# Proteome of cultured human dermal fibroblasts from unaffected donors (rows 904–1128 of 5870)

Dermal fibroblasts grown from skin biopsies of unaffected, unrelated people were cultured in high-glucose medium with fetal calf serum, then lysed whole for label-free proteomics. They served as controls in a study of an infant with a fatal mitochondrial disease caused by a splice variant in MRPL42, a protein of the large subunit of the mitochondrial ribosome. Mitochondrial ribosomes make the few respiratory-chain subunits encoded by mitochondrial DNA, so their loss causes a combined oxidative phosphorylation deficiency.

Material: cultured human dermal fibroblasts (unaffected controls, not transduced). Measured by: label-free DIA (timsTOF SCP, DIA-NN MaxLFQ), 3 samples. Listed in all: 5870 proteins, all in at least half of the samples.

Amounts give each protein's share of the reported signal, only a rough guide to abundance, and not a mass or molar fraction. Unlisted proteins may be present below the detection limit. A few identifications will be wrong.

| symbol | name | abundance (%) |
| --- | --- | --- |
| POGLUT3 | Protein O-glucosyltransferase 3 | 0.02 |
| SF3A3 | Splicing factor 3A subunit 3 | 0.02 |
| ZMPSTE24 | CAAX prenyl protease 1 homolog | 0.02 |
| EIF4A3 | Eukaryotic initiation factor 4A-III | 0.02 |
| DARS1 | Aspartate--tRNA ligase, cytoplasmic | 0.02 |
| ARPC5 | Actin-related protein 2/3 complex subunit 5 | 0.02 |
| ELOB | Elongin-B | 0.02 |
| SUN2 | SUN domain-containing protein 2 | 0.02 |
| SNRNP200 | U5 small nuclear ribonucleoprotein 200 kDa helicase | 0.02 |
| PYGB | Glycogen phosphorylase, brain form | 0.02 |
| PCYOX1 | Prenylcysteine oxidase 1 | 0.02 |
| GNAQ | Guanine nucleotide-binding protein G(q) subunit alpha | 0.02 |
| AKAP6 | A-kinase anchor protein 6 | 0.02 |
| CNP | 2',3'-cyclic-nucleotide 3'-phosphodiesterase | 0.02 |
| MAPRE1 | Microtubule-associated protein RP/EB family member 1 | 0.02 |
| TM9SF3 | Transmembrane 9 superfamily member 3 | 0.02 |
| SYPL1 | Synaptophysin-like protein 1 | 0.02 |
| ITGA4 | Integrin alpha-4 | 0.02 |
| ACIN1 | Apoptotic chromatin condensation inducer in the nucleus | 0.02 |
| RDH11 | Retinol dehydrogenase 11 | 0.02 |
| SEC61A1 | Protein transport protein Sec61 subunit alpha isoform 1 | 0.02 |
| ADH5 | Alcohol dehydrogenase class-3 | 0.02 |
| USO1 | General vesicular transport factor p115 | 0.02 |
| SRPRA | Signal recognition particle receptor subunit alpha | 0.02 |
| CCDC93 | Coiled-coil domain-containing protein 93 | 0.019 |
| GPX7 | Glutathione peroxidase 7 | 0.019 |
| ACSL4 | Long-chain-fatty-acid--CoA ligase 4 | 0.019 |
| GIPC1 | PDZ domain-containing protein GIPC1 | 0.019 |
| FTSJ3 | pre-rRNA 2'-O-ribose RNA methyltransferase FTSJ3 | 0.019 |
| PSME1 | Proteasome activator complex subunit 1 | 0.019 |
| PPIC | Peptidyl-prolyl cis-trans isomerase C | 0.019 |
| SERPINB6 | Serpin B6 | 0.019 |
| ST13 | Hsc70-interacting protein | 0.019 |
| SF3B1 | Splicing factor 3B subunit 1 | 0.019 |
| TMEM263 | Transmembrane protein 263 | 0.019 |
| SF3B2 | Splicing factor 3B subunit 2 | 0.019 |
| HSPA2 | Heat shock-related 70 kDa protein 2 | 0.019 |
| HEBP2 | Heme-binding protein 2 | 0.019 |
| SLC25A4 | ADP/ATP translocase 1 | 0.019 |
| ITGBL1 | Integrin beta-like protein 1 | 0.019 |
| SPPL2A | Signal peptide peptidase-like 2A | 0.019 |
| COPA | Coatomer subunit alpha | 0.019 |
| CALML5 | Calmodulin-like protein 5 | 0.019 |
| EIF6 | Eukaryotic translation initiation factor 6 | 0.019 |
| PLOD3 | Multifunctional procollagen lysine hydroxylase and glycosyltransferase LH3 | 0.019 |
| PGD | 6-phosphogluconate dehydrogenase, decarboxylating | 0.019 |
| EPHX1 | Epoxide hydrolase 1 | 0.019 |
| NCEH1 | Neutral cholesterol ester hydrolase 1 | 0.019 |
| SBDS | Ribosome maturation protein SBDS | 0.019 |
| SRSF7 | Serine/arginine-rich splicing factor 7 | 0.019 |
| SF3B4 | Splicing factor 3B subunit 4 | 0.019 |
| CD82 | CD82 antigen | 0.019 |
| AARS1 | Alanine--tRNA ligase, cytoplasmic | 0.019 |
| APOOL | MICOS complex subunit MIC27 | 0.019 |
| ACTL6B | Actin-like protein 6B | 0.019 |
| GNAS | Guanine nucleotide-binding protein G(s) subunit alpha isoforms short | 0.019 |
| ARSB | Arylsulfatase B | 0.019 |
| CRYZ | Quinone oxidoreductase | 0.019 |
| GOLGA2 | Golgin subfamily A member 2 | 0.019 |
| APOD | Apolipoprotein D | 0.019 |
| ECI2 | Enoyl-CoA delta isomerase 2 | 0.019 |
| SNX9 | Sorting nexin-9 | 0.019 |
| SRSF4 | Serine/arginine-rich splicing factor 4 | 0.019 |
| RALB | Ras-related protein Ral-B | 0.019 |
| OLA1 | Obg-like ATPase 1 | 0.019 |
| COIL | Coilin | 0.019 |
| DPM1 | Dolichol-phosphate mannosyltransferase subunit 1 | 0.019 |
| EIF3D | Eukaryotic translation initiation factor 3 subunit D | 0.019 |
| SLIT3 | Slit homolog 3 protein | 0.018 |
| EMC8 | ER membrane protein complex subunit 8 | 0.018 |
| DHX15 | ATP-dependent RNA helicase DHX15 | 0.018 |
| OSBPL8 | Oxysterol-binding protein-related protein 8 | 0.018 |
| GAA | Lysosomal alpha-glucosidase | 0.018 |
| ADD1 | Alpha-adducin | 0.018 |
| DNM2 | Dynamin-2 | 0.018 |
| ACO2 | Aconitate hydratase, mitochondrial | 0.018 |
| MMP2 | 72 kDa type IV collagenase | 0.018 |
| HTRA1 | Serine protease HTRA1 | 0.018 |
| LAMC1 | Laminin subunit gamma-1 | 0.018 |
| CUTA | Protein CutA | 0.018 |
| CCAR2 | Cell cycle and apoptosis regulator protein 2 | 0.018 |
| TMED9 | Transmembrane emp24 domain-containing protein 9 | 0.018 |
| TGOLN2 | Trans-Golgi network integral membrane protein 2 | 0.018 |
| EIF3E | Eukaryotic translation initiation factor 3 subunit E | 0.018 |
| SLC25A24 | Mitochondrial adenyl nucleotide antiporter SLC25A24 | 0.018 |
| CHTOP | Chromatin target of PRMT1 protein | 0.018 |
| PRPF40A | Pre-mRNA-processing factor 40 homolog A | 0.018 |
| FBL | rRNA 2'-O-methyltransferase fibrillarin | 0.018 |
| RND3 | Rho-related GTP-binding protein RhoE | 0.018 |
| GRHPR | Glyoxylate reductase/hydroxypyruvate reductase | 0.018 |
| CACNA2D1 | Voltage-dependent calcium channel subunit alpha-2/delta-1 | 0.018 |
| CHCHD2 | Coiled-coil-helix-coiled-coil-helix domain-containing protein 2 | 0.018 |
| TECR | Very-long-chain enoyl-CoA reductase | 0.018 |
| EPDR1 | Mammalian ependymin-related protein 1 | 0.018 |
| PRKAR1A | cAMP-dependent protein kinase type I-alpha regulatory subunit | 0.018 |
| SHMT2 | Serine hydroxymethyltransferase, mitochondrial | 0.018 |
| DYNC1LI2 | Cytoplasmic dynein 1 light intermediate chain 2 | 0.018 |
| COX6B1 | Cytochrome c oxidase subunit 6B1 | 0.018 |
| SELENOM | Selenoprotein M | 0.018 |
| KANK2 | KN motif and ankyrin repeat domain-containing protein 2 | 0.018 |
| LIMS2 | LIM and senescent cell antigen-like-containing domain protein 2 | 0.018 |
| SUMO2 | Small ubiquitin-related modifier 2 | 0.018 |
| NAMPT | Nicotinamide phosphoribosyltransferase | 0.018 |
| ANO10 | Anoctamin-10 | 0.018 |
| SSR3 | Translocon-associated protein subunit gamma | 0.018 |
| SAR1A | Small COPII coat GTPase SAR1A | 0.018 |
| CAVIN2 | Caveolae-associated protein 2 | 0.018 |
| NRAS | GTPase NRas | 0.018 |
| EIF3I | Eukaryotic translation initiation factor 3 subunit I | 0.018 |
| PPFIBP1 | Liprin-beta-1 | 0.018 |
| DIABLO | Diablo IAP-binding mitochondrial protein | 0.018 |
| STAT1 | Signal transducer and activator of transcription 1-alpha/beta | 0.018 |
| TOMM22 | Mitochondrial import receptor subunit TOM22 homolog | 0.018 |
| TSPO | Translocator protein | 0.018 |
| TPR | Nucleoprotein TPR | 0.018 |
| PSMB5 | Proteasome subunit beta type-5 | 0.018 |
| MRC2 | C-type mannose receptor 2 | 0.018 |
| HK2 | Hexokinase-2 | 0.018 |
| SAFB | Scaffold attachment factor B1 | 0.018 |
| PA2G4 | Proliferation-associated protein 2G4 | 0.018 |
| CMPK1 | UMP-CMP kinase | 0.018 |
| RPL7L1 | Ribosomal protein uL30-like | 0.017 |
| ARSA | Arylsulfatase A | 0.017 |
| SLC16A7 | Monocarboxylate transporter 2 | 0.017 |
| STAM2 | Signal transducing adapter molecule 2 | 0.017 |
| DNASE2 | Deoxyribonuclease-2-alpha | 0.017 |
| NUMA1 | Nuclear mitotic apparatus protein 1 | 0.017 |
| MYEF2 | Myelin expression factor 2 | 0.017 |
| RCN2 | Reticulocalbin-2 | 0.017 |
| UBTF | Nucleolar transcription factor 1 | 0.017 |
| EIF1AY | Eukaryotic translation initiation factor 1A, Y-chromosomal | 0.017 |
| EIF3J | Eukaryotic translation initiation factor 3 subunit J | 0.017 |
| C11orf98 | Uncharacterized protein C11orf98 | 0.017 |
| ARF4 | ADP-ribosylation factor 4 | 0.017 |
| GRPEL1 | GrpE protein homolog 1, mitochondrial | 0.017 |
| DNAJC5 | DnaJ homolog subfamily C member 5 | 0.017 |
| UAP1 | UDP-N-acetylhexosamine pyrophosphorylase | 0.017 |
| CNBP | CCHC-type zinc finger nucleic acid binding protein | 0.017 |
| PARK7 | Parkinson disease protein 7 | 0.017 |
| TUBB2A | Tubulin beta-2A chain | 0.017 |
| STT3B | Dolichyl-diphosphooligosaccharide--protein glycosyltransferase subunit STT3B | 0.017 |
| NUDT21 | Cleavage and polyadenylation specificity factor subunit 5 | 0.017 |
| KLC1 | Kinesin light chain 1 | 0.017 |
| SPCS2 | Signal peptidase complex subunit 2 | 0.017 |
| PSMA3 | Proteasome subunit alpha type-3 | 0.017 |
| CPSF7 | Cleavage and polyadenylation specificity factor subunit 7 | 0.017 |
| SIK2 | Serine/threonine-protein kinase SIK2 | 0.017 |
| SNX3 | Sorting nexin-3 | 0.017 |
| RNPS1 | RNA-binding protein with serine-rich domain 1 | 0.017 |
| RAB35 | Ras-related protein Rab-35 | 0.017 |
| PFKP | ATP-dependent 6-phosphofructokinase, platelet type | 0.017 |
| NDUFAB1 | Acyl carrier protein, mitochondrial | 0.017 |
| MIA2 | Melanoma inhibitory activity protein 2 | 0.017 |
| OTUB1 | Ubiquitin thioesterase OTUB1 | 0.017 |
| APPL2 | DCC-interacting protein 13-beta | 0.017 |
| CDC42EP1 | Cdc42 effector protein 1 | 0.017 |
| MTAP | S-methyl-5'-thioadenosine phosphorylase | 0.017 |
| ACOT9 | Acyl-coenzyme A thioesterase 9, mitochondrial | 0.017 |
| SNRPC | U1 small nuclear ribonucleoprotein C | 0.017 |
| FLOT1 | Flotillin-1 | 0.017 |
| PSMC5 | 26S proteasome regulatory subunit 8 | 0.017 |
| ABI1 | Abl interactor 1 | 0.017 |
| CUL4B | Cullin-4B | 0.017 |
| AP2A2 | AP-2 complex subunit alpha-2 | 0.017 |
| COLGALT1 | Procollagen galactosyltransferase 1 | 0.016 |
| TXNRD1 | Thioredoxin reductase 1, cytoplasmic | 0.016 |
| FILIP1L | Filamin A-interacting protein 1-like | 0.016 |
| PCYT1A | Choline-phosphate cytidylyltransferase A | 0.016 |
| PSMB1 | Proteasome subunit beta type-1 | 0.016 |
| ADRM1 | Proteasomal ubiquitin receptor ADRM1 | 0.016 |
| GBE1 | 1,4-alpha-glucan-branching enzyme | 0.016 |
| LNPK | Endoplasmic reticulum junction formation protein lunapark | 0.016 |
| TGFB1I1 | Transforming growth factor beta-1-induced transcript 1 protein | 0.016 |
| NCLN | BOS complex subunit NCLN | 0.016 |
| ATP5PO | ATP synthase peripheral stalk subunit OSCP, mitochondrial | 0.016 |
| MAP2K1 | Dual specificity mitogen-activated protein kinase kinase 1 | 0.016 |
| CDK5RAP3 | CDK5 regulatory subunit-associated protein 3 | 0.016 |
| EIF1B | Eukaryotic translation initiation factor 1b | 0.016 |
| RAN | GTP-binding nuclear protein Ran | 0.016 |
| ADAR | Double-stranded RNA-specific adenosine deaminase | 0.016 |
| SQSTM1 | Sequestosome-1 | 0.016 |
| MCU | Calcium uniporter protein, mitochondrial | 0.016 |
| NARS1 | Asparagine--tRNA ligase, cytoplasmic | 0.016 |
| PSMB4 | Proteasome subunit beta type-4 | 0.016 |
| AIMP2 | Aminoacyl tRNA synthase complex-interacting multifunctional protein 2 | 0.016 |
| LAMTOR1 | Ragulator complex protein LAMTOR1 | 0.016 |
| RAB3B | Ras-related protein Rab-3B | 0.016 |
| NUP93 | Nuclear pore complex protein Nup93 | 0.016 |
| ALDH9A1 | 4-trimethylaminobutyraldehyde dehydrogenase | 0.016 |
| IDH1 | Isocitrate dehydrogenase [NADP] cytoplasmic | 0.016 |
| UBE2I | SUMO-conjugating enzyme UBC9 | 0.016 |
| DNAJC10 | DnaJ homolog subfamily C member 10 | 0.016 |
| STRAP | Serine-threonine kinase receptor-associated protein | 0.016 |
| KARS1 | Lysine--tRNA ligase | 0.016 |
| SNX6 | Sorting nexin-6 | 0.016 |
| DDX5 | Probable ATP-dependent RNA helicase DDX5 | 0.016 |
| FASN | Fatty acid synthase | 0.016 |
| AK3 | GTP:AMP phosphotransferase AK3, mitochondrial | 0.016 |
| SRP68 | Signal recognition particle subunit SRP68 | 0.016 |
| SART3 | Spliceosome associated factor 3, U4/U6 recycling protein | 0.016 |
| NDUFA10 | NADH dehydrogenase [ubiquinone] 1 alpha subcomplex subunit 10, mitochondrial | 0.016 |
| ATAD3A | ATPase family AAA domain-containing protein 3A | 0.016 |
| ARF1 | ADP-ribosylation factor 1 | 0.016 |
| SDCBP | Syntenin-1 | 0.016 |
| SEC63 | Translocation protein SEC63 homolog | 0.016 |
| RAB23 | Ras-related protein Rab-23 | 0.016 |
| UQCRB | Cytochrome b-c1 complex subunit 7 | 0.016 |
| LSM2 | U6 snRNA-associated Sm-like protein LSm2 | 0.016 |
| NDUFA13 | NADH dehydrogenase [ubiquinone] 1 alpha subcomplex subunit 13 | 0.016 |
| KMT2A | Histone-lysine N-methyltransferase 2A | 0.016 |
| RANBP2 | E3 SUMO-protein ligase RanBP2 | 0.016 |
| SQOR | Sulfide:quinone oxidoreductase, mitochondrial | 0.016 |
| TUBB8 | Tubulin beta-8 chain | 0.016 |
| PUF60 | Poly(U)-binding-splicing factor PUF60 | 0.016 |
| ATP2B1 | Plasma membrane calcium-transporting ATPase 1 | 0.016 |
| TWF2 | Twinfilin-2 | 0.016 |
| PPP1CC | Serine/threonine-protein phosphatase PP1-gamma catalytic subunit | 0.016 |
| GAMT | Guanidinoacetate N-methyltransferase | 0.016 |
| TMEM119 | Transmembrane protein 119 | 0.016 |
| SNW1 | SNW domain-containing protein 1 | 0.016 |
| GSTK1 | Glutathione S-transferase kappa 1 | 0.016 |
| BRK1 | Protein BRICK1 | 0.016 |
| MAPK1 | Mitogen-activated protein kinase 1 | 0.016 |
| TLN2 | Talin-2 | 0.016 |
| LPP | Lipoma-preferred partner | 0.016 |